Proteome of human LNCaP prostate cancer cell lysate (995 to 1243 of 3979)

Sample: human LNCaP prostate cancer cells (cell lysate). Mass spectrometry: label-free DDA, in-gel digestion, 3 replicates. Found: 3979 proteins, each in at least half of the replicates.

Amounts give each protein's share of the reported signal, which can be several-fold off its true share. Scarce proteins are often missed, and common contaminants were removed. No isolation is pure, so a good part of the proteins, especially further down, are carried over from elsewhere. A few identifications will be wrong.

* VAPB	110 ppm, annotated in: endoplasmic reticulum
* DHX36	110 ppm, annotated in: nucleus and cytoplasm
* PRPF40A	110 ppm, annotated in: nucleus
* MANBA	110 ppm, annotated in: lysosome
* EIF4B	110 ppm
* RPL34	110 ppm, annotated in: cytoplasm and cytosol
* NCBP1	110 ppm, annotated in: nucleus and cytoplasm
* ITPR3	110 ppm, annotated in: endoplasmic reticulum and cytoplasmic vesicle
* LAMP1	110 ppm, annotated in: lysosome and endosome membrane
* EML4	110 ppm, annotated in: cytoplasm and cytoskeleton
* PRRC2A	110 ppm, annotated in: cytoplasm and nucleus
* GNL3	110 ppm, annotated in: nucleus and nucleolus
* RHOT2	110 ppm, annotated in: mitochondrion
* GFUS	110 ppm
* HDGF	110 ppm, annotated in: nucleus and cytoplasm
* USP15	110 ppm, annotated in: cytoplasm and nucleus
* USP11	110 ppm, annotated in: nucleus and cytoplasm
* GTF3C1	110 ppm, annotated in: nucleus
* DDX54	110 ppm, annotated in: nucleus and nucleolus
* LAMP2	110 ppm, annotated in: lysosome and endosome membrane
* SNTB2	110 ppm, annotated in: membrane and cytoplasmic vesicle
* LPCAT3	110 ppm, annotated in: endoplasmic reticulum
* RAC1	110 ppm, annotated in: cell membrane and melanosome
* ATL3	110 ppm, annotated in: endoplasmic reticulum
* CYB5A	110 ppm, annotated in: endoplasmic reticulum and microsome membrane
* CYB5R3	110 ppm, annotated in: endoplasmic reticulum and mitochondrion
* EDIL3	110 ppm, annotated in: secreted
* GATD3B	110 ppm
* SMARCA4	110 ppm, annotated in: nucleus
* ACAT2	110 ppm, annotated in: cytoplasm and cytosol
* NUP160	110 ppm, annotated in: nucleus and nuclear pore complex
* SSR4	110 ppm, annotated in: endoplasmic reticulum
* ADH5	110 ppm, annotated in: cytoplasm
* EIF3H	110 ppm, annotated in: cytoplasm
* SEPTIN2	110 ppm, annotated in: cytoplasm and cytoskeleton
* NBEA	100 ppm, annotated in: cytoplasm and membrane
* GLOD4	100 ppm, annotated in: mitochondrion
* MPP2	100 ppm, annotated in: cytoplasm and cytoskeleton
* NCAPD2	100 ppm, annotated in: nucleus and cytoplasm
* HSPE1	100 ppm, annotated in: mitochondrion
* NOL6	100 ppm, annotated in: nucleus and nucleolus
* MTREX	100 ppm, annotated in: nucleus and nucleoplasm
* TXLNA	100 ppm
* ADSL	100 ppm
* AMPD2	100 ppm
* NT5C2	100 ppm, annotated in: cytoplasm and cytosol
* CAPN2	100 ppm, annotated in: cytoplasm and cell membrane
* CPNE1	100 ppm, annotated in: nucleus and cytoplasm
* DDX18	100 ppm, annotated in: nucleus and nucleolus
* PGM1	100 ppm, annotated in: cytoplasm
* CCDC47	100 ppm, annotated in: endoplasmic reticulum and rough endoplasmic reticulum membrane
* PDS5A	100 ppm, annotated in: nucleus
* HSPG2	100 ppm, annotated in: secreted and extracellular space
* ABHD10	100 ppm, annotated in: mitochondrion
* IGLL5	100 ppm, annotated in: secreted
* PTPA	100 ppm, annotated in: cytoplasm and nucleus
* NRDC	100 ppm, annotated in: mitochondrion and cell projection
* COX4I1	100 ppm, annotated in: mitochondrion
* G3BP2	100 ppm, annotated in: cytoplasm and stress granule
* DCPS	100 ppm, annotated in: cytoplasm and nucleus
* UBA3	100 ppm
* MAPK1	100 ppm, annotated in: cytoplasm and cytoskeleton
* RCC1	100 ppm, annotated in: nucleus and chromosome
* KNTC1	100 ppm, annotated in: cytoplasm and nucleus
* ENO2	100 ppm, annotated in: cytoplasm and cell membrane
* USP24	100 ppm
* PES1	100 ppm, annotated in: nucleus and nucleolus
* GDI1	100 ppm, annotated in: cytoplasm and Golgi
* HIBCH	100 ppm, annotated in: mitochondrion
* TBC1D15	100 ppm, annotated in: cytoplasm
* LCLAT1	100 ppm, annotated in: endoplasmic reticulum
* TARS2	99 ppm, annotated in: mitochondrion
* PDHA1	99 ppm, annotated in: mitochondrion
* PLAA	99 ppm, annotated in: nucleus and cytoplasm
* TLE3	99 ppm, annotated in: nucleus
* PLXNB2	99 ppm, annotated in: cell membrane
* CTR9	99 ppm, annotated in: nucleus
* LGALS7	99 ppm, annotated in: cytoplasm and nucleus
* PPP3CA	99 ppm, annotated in: cytoplasm and cell membrane
* INTS1	99 ppm, annotated in: nucleus
* TPP1	99 ppm, annotated in: lysosome and melanosome
* HIP1R	99 ppm, annotated in: cytoplasm and perinuclear region
* SORL1	99 ppm, annotated in: Golgi and endosome membrane
* DPP7	99 ppm, annotated in: lysosome and cytoplasmic vesicle
* CD47	98 ppm, annotated in: cell membrane
* NPLOC4	98 ppm, annotated in: cytoplasm and cytosol
* STT3B	98 ppm, annotated in: endoplasmic reticulum
* LSS	98 ppm, annotated in: endoplasmic reticulum
* PHKB	97 ppm, annotated in: cell membrane
* UBE2M	97 ppm
* NIPSNAP3A	97 ppm, annotated in: cytoplasm and cytosol
* PSMD14	97 ppm
* PSPC1	97 ppm, annotated in: nucleus and nucleolus
* CD9	97 ppm, annotated in: cell membrane and membrane
* TIMM50	96 ppm, annotated in: mitochondrion and nucleus
* SACM1L	96 ppm, annotated in: endoplasmic reticulum and Golgi
* FAF2	96 ppm, annotated in: cytoplasm and lipid droplet
* NT5DC1	95 ppm
* PSIP1	95 ppm, annotated in: nucleus
* PIGT	95 ppm, annotated in: endoplasmic reticulum
* HBS1L	95 ppm, annotated in: cytoplasm
* RAB3D	95 ppm, annotated in: cell membrane
* FLNC	94 ppm, annotated in: cytoplasm and membrane
* BZW2	94 ppm, annotated in: cytoplasm
* CRYL1	94 ppm, annotated in: cytoplasm
* ATPAF1	94 ppm, annotated in: mitochondrion
* PSMB3	94 ppm, annotated in: cytoplasm and nucleus
* TFG	93 ppm, annotated in: endoplasmic reticulum
* PRDX5	93 ppm, annotated in: mitochondrion and cytoplasm
* MDC1	93 ppm, annotated in: nucleus and chromosome
* UBE2O	93 ppm, annotated in: cytoplasm and nucleus
* MDN1	92 ppm, annotated in: nucleus and nucleolus
* NUDT19	92 ppm, annotated in: peroxisome
* PCCA	92 ppm, annotated in: mitochondrion
* ALDH4A1	92 ppm, annotated in: mitochondrion
* SLC12A2	91 ppm, annotated in: basolateral cell membrane
* CYB5R1	91 ppm, annotated in: membrane
* YIPF5	91 ppm, annotated in: endoplasmic reticulum and Golgi
* DDX24	91 ppm, annotated in: cytoplasm and nucleus
* DLG1	91 ppm, annotated in: cell membrane and basolateral cell membrane
* PCYOX1	91 ppm, annotated in: lysosome
* IDH3A	91 ppm, annotated in: mitochondrion
* NIPSNAP1	91 ppm, annotated in: mitochondrion
* TSR1	91 ppm, annotated in: nucleus and nucleolus
* ACY1	91 ppm, annotated in: cytoplasm
* TM9SF3	91 ppm, annotated in: membrane
* ALDH1B1	91 ppm, annotated in: mitochondrion
* POLR2B	90 ppm, annotated in: nucleus
* PSME2	90 ppm
* NDUFS2	90 ppm, annotated in: mitochondrion
* SEC24A	90 ppm, annotated in: cytoplasmic vesicle and copii-coated vesicle membrane
* SUCLA2	90 ppm, annotated in: mitochondrion
* ATP1B3	90 ppm, annotated in: apical cell membrane and basolateral cell membrane
* FKBP5	90 ppm, annotated in: cytoplasm and nucleus
* DEK	90 ppm, annotated in: nucleus
* AGK	90 ppm, annotated in: mitochondrion
* PLOD3	90 ppm, annotated in: rough endoplasmic reticulum and endoplasmic reticulum
* GBA1	90 ppm, annotated in: lysosome
* UBE3A	89 ppm, annotated in: cytoplasm and nucleus
* SUMO1	89 ppm, annotated in: nucleus and cytoplasm
* DKC1	89 ppm, annotated in: nucleus and nucleolus
* RECQL	89 ppm, annotated in: nucleus
* PODXL	88 ppm, annotated in: apical cell membrane and cell projection
* WARS1	88 ppm, annotated in: cytoplasm
* MON2	88 ppm, annotated in: early endosome membrane
* ATXN10	88 ppm, annotated in: cytoplasm and perinuclear region
* MPI	88 ppm, annotated in: cytoplasm
* TBL3	87 ppm, annotated in: nucleus and nucleolus
* MRPS7	87 ppm, annotated in: mitochondrion
* SRSF2	87 ppm, annotated in: nucleus and nucleoplasm
* ANKHD1	87 ppm, annotated in: cytoplasm
* MANF	86 ppm, annotated in: secreted and endoplasmic reticulum
* UBE3C	86 ppm
* AGTRAP	86 ppm, annotated in: endoplasmic reticulum and Golgi
* PAK2	86 ppm, annotated in: cytoplasm and nucleus
* SLC12A7	86 ppm, annotated in: cell membrane
* PRPSAP2	86 ppm
* COPZ1	86 ppm, annotated in: cytoplasm and Golgi
* SCAMP4	86 ppm, annotated in: membrane
* RTN4	85 ppm, annotated in: endoplasmic reticulum and cell membrane
* HEBP2	85 ppm, annotated in: cytoplasm and mitochondrion
* KLC1	85 ppm, annotated in: cell projection and growth cone
* TWF2	85 ppm, annotated in: cytoplasm and cytoskeleton
* TWF1	85 ppm, annotated in: cytoplasm and cytoskeleton
* AZGP1	85 ppm, annotated in: secreted
* MPST	85 ppm, annotated in: cytoplasm and mitochondrion
* PLCB4	85 ppm, annotated in: cell membrane
* SHMT1	84 ppm, annotated in: cytoplasm
* QSOX1	84 ppm, annotated in: Golgi and secreted
* PDLIM5	84 ppm, annotated in: postsynaptic density and presynapse
* RTRAF	84 ppm, annotated in: nucleus and cytoplasm
* PYCR2	84 ppm, annotated in: cytoplasm and mitochondrion
* PGRMC2	84 ppm, annotated in: membrane and nucleus
* CNP	84 ppm, annotated in: membrane and melanosome
* PI4K2A	84 ppm, annotated in: Golgi and membrane raft
* STIM1	83 ppm, annotated in: cell membrane and endoplasmic reticulum
* ACTR2	83 ppm, annotated in: cytoplasm and cytoskeleton
* ZZEF1	83 ppm
* NHERF1	83 ppm, annotated in: cytoplasm and apical cell membrane
* ERAP1	83 ppm, annotated in: endoplasmic reticulum
* TNPO3	82 ppm, annotated in: nucleus and cytoplasm
* NAE1	82 ppm, annotated in: cell membrane
* GALNT7	82 ppm, annotated in: Golgi
* PLIN3	82 ppm, annotated in: lipid droplet and endosome membrane
* DDX27	82 ppm, annotated in: nucleus and nucleolus
* RAP1B	82 ppm, annotated in: cell membrane and cytoplasm
* POLR1C	82 ppm, annotated in: nucleus and nucleolus
* SUPT6H	82 ppm, annotated in: nucleus
* CMPK1	82 ppm, annotated in: nucleus and cytoplasm
* PACSIN2	82 ppm, annotated in: cytoplasm and cytoskeleton
* MRPS22	82 ppm, annotated in: mitochondrion
* NF1	82 ppm, annotated in: nucleus and nucleolus
* LMNB2	82 ppm, annotated in: nucleus
* RBMX	81 ppm, annotated in: nucleus
* DAP3	81 ppm, annotated in: mitochondrion
* SURF4	81 ppm, annotated in: endoplasmic reticulum and Golgi
* TRIP11	81 ppm, annotated in: Golgi and cytoplasm
* NAP1L4	81 ppm, annotated in: nucleus and cytoplasm
* RFC4	81 ppm, annotated in: nucleus
* STUB1	81 ppm, annotated in: cytoplasm and nucleus
* PDCD6	81 ppm, annotated in: endoplasmic reticulum and cytoplasmic vesicle
* SCYL1	80 ppm, annotated in: cytoplasm and cytoskeleton
* PIEZO1	80 ppm, annotated in: endoplasmic reticulum and cell membrane
* GMPPB	80 ppm, annotated in: cytoplasm
* SNX3	80 ppm, annotated in: early endosome and cytoplasmic vesicle
* SEC22B	80 ppm, annotated in: endoplasmic reticulum and Golgi
* DNAJA2	80 ppm, annotated in: membrane
* ARHGAP1	80 ppm, annotated in: cytoplasm
* ALYREF	80 ppm, annotated in: nucleus and cytoplasm
* H6PD	80 ppm, annotated in: endoplasmic reticulum
* SIL1	80 ppm, annotated in: endoplasmic reticulum
* TICAM2	79 ppm, annotated in: cytoplasm and Golgi
* ADAM10	79 ppm, annotated in: cell membrane and Golgi
* FAH	79 ppm
* GGCX	79 ppm, annotated in: endoplasmic reticulum
* AP3B1	79 ppm, annotated in: cytoplasmic vesicle and clathrin-coated vesicle membrane
* AK3	79 ppm, annotated in: mitochondrion
* AMFR	79 ppm, annotated in: endoplasmic reticulum
* MYG1	78 ppm, annotated in: nucleus and nucleoplasm
* CPOX	78 ppm, annotated in: mitochondrion
* WDHD1	78 ppm, annotated in: nucleus and nucleoplasm
* RPS23	78 ppm, annotated in: cytoplasm and cytosol
* HOOK1	78 ppm, annotated in: cytoplasm and cytoskeleton
* GNB2	78 ppm, annotated in: cytoplasm and perinuclear region
* NEDD4L	78 ppm, annotated in: cytoplasm and Golgi
* MBOAT2	78 ppm, annotated in: endoplasmic reticulum
* GYS1	78 ppm
* LSG1	77 ppm, annotated in: cytoplasm and endoplasmic reticulum
* ACOT1	77 ppm, annotated in: cytoplasm and cytosol
* EPM2AIP1	77 ppm, annotated in: endoplasmic reticulum
* TNPO2	77 ppm, annotated in: cytoplasm and nucleus
* RCN1	77 ppm, annotated in: endoplasmic reticulum
* KIF1A	77 ppm, annotated in: cytoplasm and cytoskeleton
* SEL1L	77 ppm, annotated in: endoplasmic reticulum
* NEK9	77 ppm, annotated in: cytoplasm and nucleus
* GPHN	76 ppm, annotated in: postsynaptic cell membrane and cell membrane
* MVP	76 ppm, annotated in: cytoplasm and nucleus
* H1-10	76 ppm, annotated in: nucleus and chromosome
* RAB18	76 ppm, annotated in: endoplasmic reticulum and Golgi
* NSFL1C	76 ppm, annotated in: nucleus and Golgi
* ARPC1A	76 ppm, annotated in: cytoplasm and cytoskeleton
* NEMF	76 ppm, annotated in: cytoplasm and cytosol
* ACP3	76 ppm, annotated in: secreted and cell membrane
* ANKFY1	76 ppm, annotated in: cytoplasm and endosome membrane
* PMVK	76 ppm, annotated in: cytoplasm and cytosol
* ARFGEF1	75 ppm, annotated in: cytoplasm and perinuclear region
* ANP32B	75 ppm, annotated in: nucleus and cytoplasm
* LAMC2	75 ppm, annotated in: secreted and extracellular space
* AIDA	75 ppm